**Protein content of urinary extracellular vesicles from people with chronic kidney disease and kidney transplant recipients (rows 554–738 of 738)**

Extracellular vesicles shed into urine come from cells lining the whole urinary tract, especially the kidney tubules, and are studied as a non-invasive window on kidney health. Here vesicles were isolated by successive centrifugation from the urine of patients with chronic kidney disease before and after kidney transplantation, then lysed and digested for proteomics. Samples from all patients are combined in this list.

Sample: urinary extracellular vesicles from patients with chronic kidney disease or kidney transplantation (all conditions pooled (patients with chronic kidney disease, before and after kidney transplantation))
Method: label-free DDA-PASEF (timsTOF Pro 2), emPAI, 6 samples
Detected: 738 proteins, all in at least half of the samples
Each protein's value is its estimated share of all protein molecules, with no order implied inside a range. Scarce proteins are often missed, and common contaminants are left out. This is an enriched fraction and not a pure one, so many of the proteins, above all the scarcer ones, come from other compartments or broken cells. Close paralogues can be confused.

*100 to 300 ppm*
A2ML1, Alpha-2-macroglobulin-like protein 1 — usual location: secreted
ACTN1, Alpha-actinin-1 — usual location: cytoplasm and cytoskeleton
ACTR3, Actin-related protein 3 — usual location: cytoplasm and cytoskeleton
AGRN, Agrin — usual location: secreted and extracellular space
AHNAK, Neuroblast differentiation-associated protein AHNAK — usual location: nucleus
ALDH2, Aldehyde dehydrogenase, mitochondrial — usual location: mitochondrion
ANGPTL3, Angiopoietin-related protein 3 — usual location: secreted and cell projection
AOC1, Diamine oxidase [copper-containing] — usual location: secreted and extracellular space
APOL1, Apolipoprotein L1 — usual location: secreted
APP, Amyloid-beta precursor protein — usual location: cell membrane and membrane
ASS1, Argininosuccinate synthase — usual location: cytoplasm and cytosol
ATP1A1, Sodium/potassium-transporting ATPase subunit alpha-1 — usual location: cell membrane and basolateral cell membrane
ATP1B1, Sodium/potassium-transporting ATPase subunit beta-1 — usual location: cell membrane and apical cell membrane
ATP6V1E1, V-type proton ATPase subunit E 1 — usual location: apical cell membrane and cytoplasmic vesicle
ATRN, Attractin — usual location: cell membrane and secreted
AXL, Tyrosine-protein kinase receptor UFO — usual location: cell membrane
BGN, Biglycan — usual location: secreted and extracellular space
BST1, ADP-ribosyl cyclase/cyclic ADP-ribose hydrolase 2 — usual location: cell membrane
BTD, Biotinidase — usual location: secreted and extracellular space
C11orf54, Ester hydrolase C11orf54 — usual location: nucleus and cytoplasm
C1S, Complement C1s subcomponent — usual location: secreted and cell surface
CADM4, Cell adhesion molecule 4 — usual location: membrane
CAPN1, Calpain-1 catalytic subunit — usual location: cytoplasm and cell membrane
CAPS, Calcyphosin — usual location: cytoplasm
CCN2, CCN family member 2 — usual location: secreted and extracellular space
CD151, CD151 antigen — usual location: cell membrane
CD177, CD177 antigen — usual location: cell membrane and membrane raft
CD248, Endosialin — usual location: membrane
CDH11, Cadherin-11 — usual location: cell membrane
CHGB, Secretogranin-1 — usual location: secreted
CHMP6, Charged multivesicular body protein 6 — usual location: endomembrane system and endosome membrane
CLIC6, Chloride intracellular channel protein 6 — usual location: cytoplasm and cell membrane
COL15A1, Collagen alpha-1(XV) chain — usual location: secreted and extracellular space
COL18A1, Collagen alpha-1(XVIII) chain — usual location: secreted and extracellular space
COL1A2, Collagen alpha-2(I) chain — usual location: secreted and extracellular space
COL6A3, Collagen alpha-3(VI) chain — usual location: secreted and extracellular space
COLEC12, Collectin-12 — usual location: membrane
COMP, Cartilage oligomeric matrix protein — usual location: secreted and extracellular space
CPB2, Carboxypeptidase B2 — usual location: secreted
CPNE8, Copine-8
CRIP2, Cysteine-rich protein 2
CRP, C-reactive protein — usual location: secreted
CRYAB, Alpha-crystallin B chain — usual location: cytoplasm and nucleus
CSF1, Macrophage colony-stimulating factor 1 — usual location: cell membrane and secreted
CTSB, Cathepsin B — usual location: lysosome and melanosome
CUBN, Cubilin — usual location: apical cell membrane and cell membrane
DAG1, Dystroglycan 1 — usual location: secreted and extracellular space
DLST, Dihydrolipoyllysine-residue succinyltransferase component of 2-oxoglutarate dehydrogenase complex, mitochondrial — usual location: mitochondrion and nucleus
DSTN, Destrin
EFEMP2, EGF-containing fibulin-like extracellular matrix protein 2 — usual location: secreted and extracellular space
EHD2, EH domain-containing protein 2 — usual location: cell membrane and membrane
EIF6, Eukaryotic translation initiation factor 6 — usual location: cytoplasm and nucleus
F10, Coagulation factor X — usual location: secreted
F13B, Coagulation factor XIII B chain — usual location: secreted
FBN1, Fibrillin-1 — usual location: secreted and extracellular space
GAA, Lysosomal alpha-glucosidase — usual location: lysosome
GLOD4, Glyoxalase domain-containing protein 4 — usual location: mitochondrion
GOLM1, Golgi membrane protein 1 — usual location: Golgi
GPX4, Phospholipid hydroperoxide glutathione peroxidase GPX4 — usual location: mitochondrion and cytoplasm
GRB2, Growth factor receptor-bound protein 2 — usual location: nucleus and cytoplasm
HABP2, Factor VII-activating protease — usual location: secreted
HAL, Histidine ammonia-lyase
HSP90B1, Endoplasmin — usual location: endoplasmic reticulum and sarcoplasmic reticulum lumen
HSPD1, 60 kDa heat shock protein, mitochondrial — usual location: mitochondrion
IGFALS, Insulin-like growth factor-binding protein complex acid labile subunit — usual location: secreted and extracellular space
IGSF8, Immunoglobulin superfamily member 8 — usual location: cell membrane
IL36G, Interleukin-36 gamma — usual location: cytoplasm and secreted
KRT20, Keratin, type I cytoskeletal 20 — usual location: cytoplasm
LAMP1, Lysosome-associated membrane glycoprotein 1 — usual location: lysosome and endosome membrane
LCP1/PLS3, Plastin-2 — usual location: cytoplasm and cytoskeleton
LPA, Apolipoprotein(a)
LRP2, Low-density lipoprotein receptor-related protein 2 — usual location: apical cell membrane and endosome lumen
LYPD3, Ly6/PLAUR domain-containing protein 3 — usual location: cell membrane
MARCKSL1, MARCKS-related protein — usual location: cytoplasm and cytoskeleton
MEP1A, Meprin A subunit alpha — usual location: membrane
MPO, Myeloperoxidase — usual location: lysosome
MST1, Hepatocyte growth factor-like protein — usual location: secreted
MYH9, Myosin-9 — usual location: cytoplasm and cytoskeleton
MYO1D, Unconventional myosin-Id — usual location: cytoplasm and perikaryon
NAGLU, Alpha-N-acetylglucosaminidase — usual location: lysosome
NAMPT, Nicotinamide phosphoribosyltransferase — usual location: nucleus and cytoplasm
NBL1, Neuroblastoma suppressor of tumorigenicity 1 — usual location: secreted
NID1, Nidogen-1 — usual location: secreted and extracellular space
NPHS2, Podocin — usual location: cell membrane and endoplasmic reticulum
NPM1, Nucleophosmin — usual location: nucleus and nucleolus
OGN, Mimecan — usual location: secreted and extracellular space
PACSIN3, Protein kinase C and casein kinase substrate in neurons protein 3 — usual location: cytoplasm and cell membrane
PALS1, Protein PALS1 — usual location: Golgi and cell membrane
PCBP1, Poly(rC)-binding protein 1 — usual location: nucleus and cytoplasm
PCOLCE, Procollagen C-endopeptidase enhancer 1 — usual location: secreted
PDGFB, Platelet-derived growth factor subunit B — usual location: secreted
PDIA3, Protein disulfide-isomerase A3 — usual location: endoplasmic reticulum and melanosome
PDZK1, Na(+)/H(+) exchange regulatory cofactor NHE-RF3 — usual location: membrane and cell membrane
PEF1, Peflin — usual location: cytoplasm and endoplasmic reticulum
PGA3, Pepsin A-3 — usual location: secreted
PGD, 6-phosphogluconate dehydrogenase, decarboxylating — usual location: cytoplasm
PLCD1, 1-phosphatidylinositol 4,5-bisphosphate phosphodiesterase delta-1
PLS3, Plastin-3 — usual location: cytoplasm
PPL, Periplakin — usual location: cell junction and desmosome
PRKAR2A, cAMP-dependent protein kinase type II-alpha regulatory subunit — usual location: cytoplasm and cell membrane
PRTN3, Myeloblastin — usual location: cytoplasmic granule and secreted
PSAPL1, Proactivator polypeptide-like 1 — usual location: secreted
PSMA1, Proteasome subunit alpha type-1 — usual location: cytoplasm and nucleus
PSMB1, Proteasome subunit beta type-1 — usual location: cytoplasm and nucleus
PSMB6, Proteasome subunit beta type-6 — usual location: cytoplasm and nucleus
QSOX1, Sulfhydryl oxidase 1 — usual location: Golgi and secreted
ROBO4, Roundabout homolog 4
SARG, Specifically androgen-regulated gene protein — usual location: cytoplasm
SCGB1D2, Secretoglobin family 1D member 2 — usual location: secreted
SCUBE2, Signal peptide, CUB and EGF-like domain-containing protein 2 — usual location: secreted and cell surface
SDR9C7, Short-chain dehydrogenase/reductase family 9C member 7 — usual location: cytoplasm
SELENBP1, Methanethiol oxidase — usual location: nucleus and cytoplasm
SEMG1, Semenogelin-1 — usual location: secreted
SERPINB1, Leukocyte elastase inhibitor — usual location: secreted and cytoplasm
SERPINB13, Serpin B13 — usual location: cytoplasm
SLC2A5, Solute carrier family 2, facilitated glucose transporter member 5 — usual location: apical cell membrane and cell membrane
SLC35F6, Solute carrier family 35 member F6 — usual location: mitochondrion and lysosome
STX3, Syntaxin-3 — usual location: apical cell membrane and nucleus
SULF2, Extracellular sulfatase Sulf-2 — usual location: endoplasmic reticulum and Golgi
SYPL1, Synaptophysin-like protein 1 — usual location: cytoplasmic vesicle membrane and melanosome
TALDO1, Transaldolase — usual location: nucleus and cytoplasm
THBS1, Thrombospondin-1 — usual location: secreted and cell surface
TKT, Transketolase
TMBIM1, Protein lifeguard 3 — usual location: membrane and lysosome
TNFRSF14, Tumor necrosis factor receptor superfamily member 14 — usual location: cell membrane
TSPAN6, Tetraspanin-6 — usual location: membrane
TTYH3, Protein tweety homolog 3 — usual location: cell membrane
TUBA3C/TUBA1C/TUBA1A/…, Tubulin alpha-3C chain — usual location: cytoplasm and cytoskeleton
UPK3A, Uroplakin-3a — usual location: endoplasmic reticulum
VCAM1, Vascular cell adhesion protein 1 — usual location: cell membrane and secreted
VCP, Transitional endoplasmic reticulum ATPase — usual location: cytoplasm and cytosol
VDAC2, Non-selective voltage-gated ion channel VDAC2 — usual location: mitochondrion and membrane
VGF, Neurosecretory protein VGF — usual location: secreted and cytoplasmic vesicle
VPS25, Vacuolar protein-sorting-associated protein 25 — usual location: cytoplasm and endosome membrane
WDR1, WD repeat-containing protein 1 — usual location: cytoplasm and cytoskeleton
ZNF57, Zinc finger protein 57 — usual location: nucleus

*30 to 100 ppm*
ANKRD20A4P/ANKRD20A3P/ANKRD20A1/…, Putative ankyrin repeat domain-containing protein 20A4
CAP1, Adenylyl cyclase-associated protein 1 — usual location: cell membrane
CDH2, Cadherin-2 — usual location: cell membrane and sarcolemma
CEACAM5, Cell adhesion molecule CEACAM5 — usual location: cell membrane and apical cell membrane
COL12A1, Collagen alpha-1(XII) chain — usual location: secreted and extracellular space
COL3A1, Collagen alpha-1(III) chain — usual location: secreted and extracellular space
CPQ, Carboxypeptidase Q — usual location: endoplasmic reticulum and Golgi
DMKN, Dermokine — usual location: secreted
DSC2, Desmocollin-2 — usual location: cell membrane and cell junction
EVPL, Envoplakin — usual location: cell junction and desmosome
FBLN2, Fibulin-2 — usual location: secreted and extracellular space
FBP1, Fructose-1,6-bisphosphatase 1
FCGBP, IgGFc-binding protein — usual location: secreted
FLNA, Filamin-A — usual location: cytoplasm and cell cortex
FLNB, Filamin-B — usual location: cytoplasm and cell cortex
FUCA1, Tissue alpha-L-fucosidase — usual location: lysosome
HEG1, Protein HEG homolog 1 — usual location: cell membrane and cell junction
IQGAP1, Ras GTPase-activating-like protein IQGAP1 — usual location: cell membrane and nucleus
ISLR, Immunoglobulin superfamily containing leucine-rich repeat protein — usual location: secreted
LTBP1, Latent-transforming growth factor beta-binding protein 1 — usual location: secreted and extracellular space
LTBP2, Latent-transforming growth factor beta-binding protein 2 — usual location: secreted and extracellular space
MYO1B, Unconventional myosin-Ib
NECTIN2, Nectin-2 — usual location: cell membrane
NUCB1, Nucleobindin-1 — usual location: Golgi and cytoplasm
PAPPA2, Pappalysin-2 — usual location: secreted
PLBD1, Phospholipase B-like 1 — usual location: lysosome
PRG4, Proteoglycan 4 — usual location: secreted
PROS1, Vitamin K-dependent protein S — usual location: secreted
PRSS8, Prostasin — usual location: cell membrane and secreted
PTPRS, Receptor-type tyrosine-protein phosphatase S — usual location: cell membrane and cell projection
SLC12A3, Solute carrier family 12 member 3 — usual location: cell membrane and apical cell membrane
SLK, STE20-like serine/threonine-protein kinase — usual location: cytoplasm
SPTBN4, Spectrin beta chain, non-erythrocytic 4 — usual location: cytoplasm and cytoskeleton
STEAP4, Metalloreductase STEAP4 — usual location: cell membrane and Golgi
THBS4, Thrombospondin-4 — usual location: endoplasmic reticulum and sarcoplasmic reticulum
TNC, Tenascin — usual location: secreted and extracellular space
TNFRSF1A, Tumor necrosis factor receptor superfamily member 1A — usual location: cell membrane and Golgi
TNXB, Tenascin-X — usual location: secreted and extracellular space
TYMP, Thymidine phosphorylase
UBA1, Ubiquitin-like modifier-activating enzyme 1 — usual location: cytoplasm and mitochondrion
UGP2, UTP--glucose-1-phosphate uridylyltransferase — usual location: cytoplasm
XPNPEP2, Xaa-Pro aminopeptidase 2 — usual location: cell membrane

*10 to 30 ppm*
LTBP4, Latent-transforming growth factor beta-binding protein 4 — usual location: secreted and extracellular space
MUC4, Mucin-4 — usual location: cell membrane and secreted
MYH11, Myosin-11 — usual location: melanosome
NCKAP1, Nck-associated protein 1 — usual location: cell membrane and cell projection
PLEC, Plectin — usual location: cytoplasm and cytoskeleton
RYR2, Ryanodine receptor 2 — usual location: sarcoplasmic reticulum membrane

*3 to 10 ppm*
TTN, Titin — usual location: cytoplasm and nucleus